**Os01g0713200 (Beta-1,3-glucanase), Oryza sativa [A0A8J8Y3R5]**

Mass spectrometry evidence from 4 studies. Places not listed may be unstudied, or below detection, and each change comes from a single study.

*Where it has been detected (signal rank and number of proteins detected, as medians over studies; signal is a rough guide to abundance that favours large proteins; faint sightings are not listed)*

seedling [#450 of 4200 (1 study)]
leaf [#690 of 7500 (3 studies, 660 to 1400)]

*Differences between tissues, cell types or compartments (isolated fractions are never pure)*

seed vs leaf — Oryza sativa — 26× lower (n=3)